Title: Cricetulus griseus I79_017870, Golgi apparatus protein 1

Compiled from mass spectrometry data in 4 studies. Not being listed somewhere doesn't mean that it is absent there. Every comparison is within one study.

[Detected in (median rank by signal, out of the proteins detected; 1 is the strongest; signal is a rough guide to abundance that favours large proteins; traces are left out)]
CHO-K1GS cells  rank 670 of 4700 (1 study)
CHO-K1 cells  rank 1500 of 4400 (3 studies, 1200 to 2000)

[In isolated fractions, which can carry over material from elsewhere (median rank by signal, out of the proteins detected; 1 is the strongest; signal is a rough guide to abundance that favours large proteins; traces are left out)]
CHO cells, subcellular fractions pooled  rank 820 of 4600 (1 study)

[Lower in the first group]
non-antibody-producing CHO-K1GS cells grown in shake-flask culture | stationary phase (168 h) vs exponential growth phase (96 h) | 1.6-fold (n=4)